Echs1 – Enoyl-CoA hydratase mitochondrial, Mesocricetus auratus

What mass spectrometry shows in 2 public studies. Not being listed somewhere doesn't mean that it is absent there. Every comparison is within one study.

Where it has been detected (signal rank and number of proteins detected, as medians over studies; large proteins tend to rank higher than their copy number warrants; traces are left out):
  BHK-21 cells; rank 420 of 7000 (1 study)
  inferior colliculus; rank 460 of 5000 (1 study)

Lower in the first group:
  4 °C cold exposure vs 37 °C — hamster BHK-21 fibroblast cells — 1.5× (n=4)